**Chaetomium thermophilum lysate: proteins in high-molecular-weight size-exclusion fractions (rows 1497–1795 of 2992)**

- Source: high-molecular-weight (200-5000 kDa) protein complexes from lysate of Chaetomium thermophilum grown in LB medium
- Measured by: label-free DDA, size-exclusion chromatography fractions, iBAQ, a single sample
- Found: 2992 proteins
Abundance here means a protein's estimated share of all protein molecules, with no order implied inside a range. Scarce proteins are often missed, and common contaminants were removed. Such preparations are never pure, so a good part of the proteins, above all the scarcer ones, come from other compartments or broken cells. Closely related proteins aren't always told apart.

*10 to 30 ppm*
- BNA4 (Kynurenine 3-monooxygenase)
- CTHT_0000520 (Phosphatidylinositol transfer protein SFH5)
- CTHT_0000870 (Uncharacterized protein)
- CTHT_0000940 (Uncharacterized protein)
- CTHT_0000970 (UBZ4-type domain-containing protein)
- CTHT_0001420 (Pentatricopeptide repeat-containing protein)
- CTHT_0001620 (MINDY deubiquitinase domain-containing protein)
- CTHT_0001730 (Uncharacterized protein)
- CTHT_0001810 (Putative homeostasis protein)
- CTHT_0002130 (Putative ras guanyl-nucleotide exchange factor)
- CTHT_0002590 (RNA helicase)
- CTHT_0002650 (Putative cyclophilin protein)
- CTHT_0002750 (histidine kinase)
- CTHT_0003010 (Conserved oligomeric Golgi complex subunit 8)
- CTHT_0003080 (MGS207 protein)
- CTHT_0003430 (Small-subunit processome Utp12 domain-containing protein)
- CTHT_0003560 (Transcriptional activator HAP2)
- CTHT_0003720 (HCNGP-like protein)
- CTHT_0003850 (Copper transport protein)
- CTHT_0004180 (FHA domain-containing protein)
- CTHT_0004710 (Box C/D snoRNA protein 1)
- CTHT_0005000 (coproporphyrinogen oxidase)
- CTHT_0005220 (Zinc finger domain-containing protein)
- CTHT_0005240 (tRNA-splicing endonuclease subunit sen54-like protein)
- CTHT_0005260 (Arrestin C-terminal-like domain-containing protein)
- CTHT_0005280 (Putative heat shock protein)
- CTHT_0005330 (2-(3-amino-3-carboxypropyl)histidine synthase subunit 1)
- CTHT_0005450 (2EXR domain-containing protein)
- CTHT_0005640 (Putative cytoplasm protein)
- CTHT_0005740 (Uncharacterized protein)
- CTHT_0005820 (Putative mitochondrial phosphate carrier protein)
- CTHT_0006330 (Putative pre-mRNA splicing protein)
- CTHT_0006630 (Uncharacterized protein)
- CTHT_0006730 (V-type proton ATPase subunit a)
- CTHT_0006870 (Putative signal recognition particle protein)
- CTHT_0007140 (Autophagy-related protein 27)
- CTHT_0007230 (Uncharacterized protein)
- CTHT_0007240 (Cytochrome b-c1 complex subunit 2, mitochondrial)
- CTHT_0007460 (Putative centromeric DNA binding protein)
- CTHT_0007610 (Transcription initiation factor TFIID subunit 10)
- CTHT_0007640 (Histone H2A)
- CTHT_0007900 (GTPase-activating protein gyp2-like protein)
- CTHT_0007960 (Protein PAL1)
- CTHT_0008040 (RBR-type E3 ubiquitin transferase)
- CTHT_0008120 (Putative pre-mRNA splicing protein)
- CTHT_0008180 (Protein EFR3)
- CTHT_0008510 (Plasma membrane ATPase)
- CTHT_0008540 (RNA binding protein)
- CTHT_0008650 (Genetic interactor of prohibitins 3, mitochondrial)
- CTHT_0008810 (Uncharacterized protein)
- CTHT_0009000 (BHLH domain-containing protein)
- CTHT_0009530 (Sterol-4-alpha-carboxylate 3-dehydrogenase ERG26, decarboxylating)
- CTHT_0009680 (PH domain-containing protein)
- CTHT_0009710 (Uncharacterized protein)
- CTHT_0010710 (Uncharacterized protein)
- CTHT_0010730 (Uncharacterized protein)
- CTHT_0011280 (BHLH domain-containing protein)
- CTHT_0011610 (Zn(2)-C6 fungal-type domain-containing protein)
- CTHT_0011700 (Uncharacterized protein)
- CTHT_0012190 (MAGE domain-containing protein)
- CTHT_0012560 (ERCC4 domain-containing protein)
- CTHT_0012610 (Phosphopantothenate-cysteine ligase-like protein)
- CTHT_0012680 (Roadblock/LAMTOR2 domain-containing protein)
- CTHT_0012750 (2-dehydropantoate 2-reductase-like protein)
- CTHT_0012820 (Uncharacterized protein)
- CTHT_0013530 (Cyclin-like protein)
- CTHT_0013580 (GRIP domain-containing protein)
- CTHT_0014120 (RNA binding protein)
- CTHT_0014550 (DUF8035 domain-containing protein)
- CTHT_0014770 (Arb2 domain-containing protein)
- CTHT_0014810 (Nicotinate-nucleotide pyrophosphorylase [carboxylating])
- CTHT_0014900 (Putative oxysterol-binding protein)
- CTHT_0015050 (DNA-directed RNA polymerase subunit)
- CTHT_0015500 (E3 ubiquitin-protein ligase PEP5)
- CTHT_0015710 (Actin interacting protein 3 C-terminal domain-containing protein)
- CTHT_0016020 (Putative calcineurin-binding protein)
- CTHT_0016160 (SAGA complex subunit Spt7)
- CTHT_0016240 (Tyrosine-protein phosphatase-like protein)
- CTHT_0016470 (Uncharacterized protein)
- CTHT_0016610 (DNA mismatch repair protein msh2-like protein)
- CTHT_0017290 (RNA polymerase II-associated protein RBA50)
- CTHT_0017590 (1,3-beta-glucan synthase)
- CTHT_0019110 (Programmed cell death protein 2 C-terminal domain-containing protein)
- CTHT_0019810 (NmrA-like domain-containing protein)
- CTHT_0020310 (Carrier domain-containing protein)
- CTHT_0020530 (Uncharacterized protein)
- CTHT_0021290 (Putative heat shock protein)
- CTHT_0021650 (DUF1308 domain-containing protein)
- CTHT_0021680 (Nuclear distribution protein nudE-like protein)
- CTHT_0021800 (F-box domain-containing protein)
- CTHT_0022280 (ribonuclease Z)
- CTHT_0022450 (Uncharacterized protein)
- CTHT_0022500 (Small ribosomal subunit protein uS10m)
- CTHT_0022760 (Rhodanese domain-containing protein)
- CTHT_0022910 (Putative sister chromatid cohesion protein)
- CTHT_0023550 (Gal4-like Zn(II)2Cys6 binuclear cluster DNA-binding domain-containing protein)
- CTHT_0023770 (Putative actin-related protein)
- CTHT_0023800 (3-isopropylmalate dehydrogenase)
- CTHT_0024360 (Uncharacterized protein)
- CTHT_0024580 (Uncharacterized protein)
- CTHT_0024870 (NAD-dependent epimerase/dehydratase domain-containing protein)
- CTHT_0024900 (non-specific serine/threonine protein kinase)
- CTHT_0025020 (Ribosomal RNA-processing protein 15)
- CTHT_0025150 (Pre-rRNA-processing protein RIX1)
- CTHT_0025310 (ATP-dependent DNA helicase II subunit 2)
- CTHT_0025460 (Uncharacterized protein)
- CTHT_0026180 (DUF155 domain-containing protein)
- CTHT_0026260 (Synaptobrevin homolog YKT6)
- CTHT_0026370 (Myotubularin phosphatase domain-containing protein)
- CTHT_0026430 (Phosphodiesterase)
- CTHT_0026600 (G protein beta subunit-like protein)
- CTHT_0026810 (rRNA biogenesis protein RRP5)
- CTHT_0026840 (Putative anaphase spindle elongation protein)
- CTHT_0027030 (Prephenate dehydrogenase [NADP(+)])
- CTHT_0027160 (Poly(A) polymerase)
- CTHT_0027380 (tRNA-splicing endonuclease subunit Sen15 domain-containing protein)
- CTHT_0028110 (Serine/threonine-protein kinase BUR1)
- CTHT_0029130 (Topoisomerase 1-associated factor 1)
- CTHT_0029300 (Non-specific serine/threonine protein kinase)
- CTHT_0029370 (Zn(2)-C6 fungal-type domain-containing protein)
- CTHT_0029570 (Uncharacterized protein)
- CTHT_0029580 (KH RNA-binding domain-containing protein)
- CTHT_0029590 (Spindle pole body component)
- CTHT_0029670 (Rab GDP dissociation inhibitor)
- CTHT_0029700 (Zinc finger domain-containing protein)
- CTHT_0029810 (Uncharacterized protein)
- CTHT_0029930 (Protein YIP)
- CTHT_0030630 (NECAP PHear domain-containing protein)
- CTHT_0031330 (Acetolactate synthase)
- CTHT_0031400 (non-specific serine/threonine protein kinase)
- CTHT_0031510 (Ribosomal RNA-processing protein 1)
- CTHT_0032110 (TRIP4/RQT4 C2HC5-type zinc finger domain-containing protein)
- CTHT_0032190 (Malate dehydrogenase)
- CTHT_0032700 (Profilin)
- CTHT_0032720 (AAA+ ATPase domain-containing protein)
- CTHT_0033120 (Small conjugating protein ligase-like protein)
- CTHT_0033310 (2,5-diamino-6-ribosylamino-4(3H)-pyrimidinone 5'-phosphate reductase)
- CTHT_0033490 (Uncharacterized protein)
- CTHT_0033610 (TOG domain-containing protein)
- CTHT_0034230 (Membrane-spanning ATPase-like protein)
- CTHT_0034270 (AP complex subunit sigma)
- CTHT_0034380 (Cryptic loci regulator 2 N-terminal domain-containing protein)
- CTHT_0034510 (Protein BCP1)
- CTHT_0034630 (Exocyst complex component EXO84)
- CTHT_0034950 (PHD-type domain-containing protein)
- CTHT_0034970 (non-specific serine/threonine protein kinase)
- CTHT_0035450 (HAUS augmin-like complex subunit 6 N-terminal domain-containing protein)
- CTHT_0035570 (ATPase synthesis protein 25)
- CTHT_0035630 (Uncharacterized protein)
- CTHT_0035640 (RNA helicase)
- CTHT_0035830 (Signal peptidase complex catalytic subunit SEC11)
- CTHT_0035840 (BHLH domain-containing protein)
- CTHT_0035990 (Trafficking protein particle complex subunit 12)
- CTHT_0036260 (Very-long-chain 3-oxoacyl-CoA reductase)
- CTHT_0036450 (Calcium channel YVC1-like C-terminal transmembrane domain-containing protein)
- CTHT_0036840 (Uncharacterized protein)
- CTHT_0037370 (Phosphoglycerate kinase)
- CTHT_0037800 (Putative U3 snoRNP protein)
- CTHT_0038030 (AB hydrolase-1 domain-containing protein)
- CTHT_0038150 (B30.2/SPRY domain-containing protein)
- CTHT_0038170 (Non-structural maintenance of chromosomes element 1 homolog)
- CTHT_0038460 (Thioredoxin domain-containing protein)
- CTHT_0038670 (Cyclin-like domain-containing protein)
- CTHT_0038820 (ARF GTPase activator-like protein)
- CTHT_0039070 (Ras-like protein)
- CTHT_0039110 (Mitogen-activated protein kinase)
- CTHT_0039320 (Uncharacterized protein)
- CTHT_0039450 (Sulfite reductase [NADPH] subunit beta)
- CTHT_0039850 (Serine-type endopeptidase-like protein)
- CTHT_0040560 (YTH domain-containing protein)
- CTHT_0040610 (Putative ubiquitin carrier protein)
- CTHT_0040630 (Ubiquitin-like protein ATG12)
- CTHT_0040640 (BHLH domain-containing protein)
- CTHT_0040860 (Transcriptional regulatory protein RXT2 N-terminal domain-containing protein)
- CTHT_0040970 (NADH dehydrogenase [ubiquinone] flavoprotein 1, mitochondrial)
- CTHT_0041220 (Putative cell differentiation protein)
- CTHT_0041250 (Uncharacterized protein)
- CTHT_0041660 (L-asparaginase-like protein)
- CTHT_0042260 (Mannose-1-phosphate guanyltransferase)
- CTHT_0042490 (Uncharacterized protein)
- CTHT_0042700 (CID domain-containing protein)
- CTHT_0042880 (Protein kinase domain-containing protein)
- CTHT_0043710 (ESCRT-II complex subunit VPS25)
- CTHT_0043790 (Putative intermediate filament protein)
- CTHT_0044600 (Putative regulator of chromosome condensation protein)
- CTHT_0044620 (Mitochondrial import inner membrane translocase subunit TIM16)
- CTHT_0045100 (Complex subunit mu-like protein)
- CTHT_0046000 (Phospholipase D1)
- CTHT_0046520 (Protein sip5)
- CTHT_0046740 (Putative FAD binding protein)
- CTHT_0047090 (Uncharacterized protein)
- CTHT_0047210 (CCHC-type domain-containing protein)
- CTHT_0047630 (Acyltransferase MbtK/IucB-like conserved domain-containing protein)
- CTHT_0047710 (Putative mitochondrial peroxiredoxin prx1 protein)
- CTHT_0048230 (Cysteine protease)
- CTHT_0048530 (RecF/RecN/SMC N-terminal domain-containing protein)
- CTHT_0048600 (Putative suppressor of glycerol defect protein)
- CTHT_0048610 (Uncharacterized protein)
- CTHT_0048840 (Aconitate hydratase, mitochondrial)
- CTHT_0049070 (Centrosomin N-terminal motif 1 domain-containing protein)
- CTHT_0049230 (Condensin complex subunit 1)
- CTHT_0049270 (DNA damage-binding protein CMR1)
- CTHT_0049690 (NACHT domain-containing protein)
- CTHT_0050110 (Uncharacterized protein)
- CTHT_0050320 (Ribonuclease III-like protein)
- CTHT_0050360 (Fructose-bisphosphate aldolase)
- CTHT_0050860 (Autophagy protein 5)
- CTHT_0050900 (CCHC-type domain-containing protein)
- CTHT_0051140 (DNA polymerase epsilon subunit B)
- CTHT_0051360 (Geranylgeranyl pyrophosphate synthetase (GGPP synthetase)-like protein)
- CTHT_0052110 (Endo-1,3(4)-beta-glucanase-like protein)
- CTHT_0052240 (Calcium-dependent cysteine-type endopeptidase-like protein)
- CTHT_0052930 (Putative nickel ion binding protein)
- CTHT_0053210 (Putative DNA repair protein)
- CTHT_0053770 (Histone deacetylase)
- CTHT_0054250 (Uncharacterized protein)
- CTHT_0054300 (Uncharacterized protein)
- CTHT_0054310 (Uncharacterized protein)
- CTHT_0054910 (MIP18 family-like domain-containing protein)
- CTHT_0055040 (DUF3752 domain-containing protein)
- CTHT_0055120 (Uncharacterized protein)
- CTHT_0055380 (ENTH domain-containing protein)
- CTHT_0055590 (Uncharacterized protein)
- CTHT_0056130 (Putative lipid-binding protein)
- CTHT_0056200 (Uncharacterized protein)
- CTHT_0056620 (Conserved oligomeric Golgi complex subunit 4)
- CTHT_0056630 (P-type Ca(2+) transporter)
- CTHT_0056850 (Adenylate cyclase)
- CTHT_0057080 (NADH-ubiquinone oxidoreductase 49 kDa subunit-like protein)
- CTHT_0057190 (Phosphotransferase)
- CTHT_0057410 (Meiotically up-regulated protein Msb1/Mug8 domain-containing protein)
- CTHT_0057430 (Calcineurin-like phosphoesterase domain-containing protein)
- CTHT_0057860 (Peroxisomal ATPase PEX6)
- CTHT_0059050 (Uncharacterized protein)
- CTHT_0059100 (Nitrogen permease regulator-like protein)
- CTHT_0059310 (DNA polymerase V-like protein)
- CTHT_0059890 (Uncharacterized protein)
- CTHT_0060420 (Ras GTPase activator-like protein)
- CTHT_0060990 (Tr-type G domain-containing protein)
- CTHT_0061010 (Proliferating cell nuclear antigen)
- CTHT_0061220 (Protein-serine/threonine kinase)
- CTHT_0061240 (Periodic tryptophan protein 2-like protein)
- CTHT_0061920 (Decapping nuclease)
- CTHT_0062220 (PIN domain-containing protein)
- CTHT_0062430 (Trehalase)
- CTHT_0062530 (Putative microtubule motor protein)
- CTHT_0062660 (C3H1-type domain-containing protein)
- CTHT_0063100 (Methionine aminopeptidase 2)
- CTHT_0063270 (Uncharacterized protein)
- CTHT_0063310 (Putative transcriptional coactivator HFI1 protein)
- CTHT_0063570 (Putative cell wall protein)
- CTHT_0063680 (Putative VAMP-associated protein)
- CTHT_0063720 (DUF3824 domain-containing protein)
- CTHT_0064270 (Mediator of RNA polymerase II transcription subunit 7)
- CTHT_0065530 (U3 small nucleolar RNA-associated protein 13 C-terminal domain-containing protein)
- CTHT_0065720 (NAD+ kinase-like protein)
- CTHT_0065730 (Elongation factor Tu)
- CTHT_0066060 (Putative translation initiation factor)
- CTHT_0066530 (Arginine biosynthesis bifunctional protein ArgJ, mitochondrial)
- CTHT_0066810 (H/ACA ribonucleoprotein complex subunit 2)
- CTHT_0067230 (Uncharacterized protein)
- CTHT_0067250 (Uncharacterized protein)
- CTHT_0067440 (PDZ GRASP-type domain-containing protein)
- CTHT_0067550 (Sacsin/Nov domain-containing protein)
- CTHT_0067750 (Association with the SNF1 complex (ASC) domain-containing protein)
- CTHT_0067800 (CID domain-containing protein)
- CTHT_0067920 (Tgf beta receptor associated protein 1-like protein)
- CTHT_0068300 (Ribosomal protein bL31m N-terminal domain-containing protein)
- CTHT_0068430 (Kinesin-like protein)
- CTHT_0068510 (Methyltransferase domain-containing protein)
- CTHT_0068600 (Sugar phosphate phosphatase)
- CTHT_0068680 (1,3-beta-glucanosyltransferase)
- CTHT_0069150 (GTP-binding protein)
- CTHT_0069270 (tRNA-intron lyase)
- CTHT_0069300 (Trafficking protein particle complex subunit)
- CTHT_0069620 (Putative sequence-specific DNA binding protein)
- CTHT_0069830 (DNA ligase)
- CTHT_0070190 (1-acyl-sn-glycerol-3-phosphate acyltransferase)
- CTHT_0070330 (Exportin-T)
- CTHT_0070940 (Ornithine aminotransferase)
- CTHT_0071000 (cyclin-dependent kinase)
- CTHT_0071520 (Guanylate kinase-like domain-containing protein)
- CTHT_0072100 (Uncharacterized protein)
- CTHT_0072190 (Sorting nexin MVP1)
- CTHT_0072200 (Defective in cullin neddylation protein)
- CTHT_0073230 (Uncharacterized protein)
- CTHT_0073330 (Putative RNA binding protein)
- CTHT_0073620 (Uncharacterized protein)
- CTHT_0073650 (Uncharacterized protein)
- CTHT_0073710 (Uncharacterized protein)
- CTHT_0074400 (Uncharacterized protein)
- CTHT_0074450 (Uncharacterized protein)
- ELYS (Protein ELYS)
- LSM1 (U6 snRNA-associated Sm-like protein LSm1)
- NSP1 (Nucleoporin NSP1)
- NUP145 (Nucleoporin NUP145)
- PAN3 (PAN2-PAN3 deadenylation complex subunit PAN3)
- SKN7 (Transcription factor SKN7)
- SPC19 (DASH complex subunit SPC19)